## mgc147631 (Acyl-CoA dehydrogenase (3J649)) in Xenopus tropicalis

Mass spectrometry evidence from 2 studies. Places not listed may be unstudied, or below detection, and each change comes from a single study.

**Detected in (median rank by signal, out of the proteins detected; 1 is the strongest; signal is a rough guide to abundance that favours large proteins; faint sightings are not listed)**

• embryo	#510 of 1900 (1 study)
• back skin	#1300 of 2100 (1 study)
• toe tip	#1500 of 2300 (1 study)